Mycolicibacterium smegmatis MSMEG_0562 (ABC transporter)

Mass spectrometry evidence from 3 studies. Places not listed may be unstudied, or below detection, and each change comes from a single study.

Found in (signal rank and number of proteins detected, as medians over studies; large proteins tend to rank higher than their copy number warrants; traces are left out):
  cultured cells; #2100 of 3600 (3 studies, 1800 to 2500)

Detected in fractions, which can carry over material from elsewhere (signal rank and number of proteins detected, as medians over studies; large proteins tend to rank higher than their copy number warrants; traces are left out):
  cultured cells, ribosomes; #700 of 3100 (1 study)

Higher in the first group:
  heat shock 45 °C for 3 h vs 37 °C, wild type — Mycolicibacterium smegmatis MC2 155 cultures grown in 7H9 medium — 1.7x (n=3)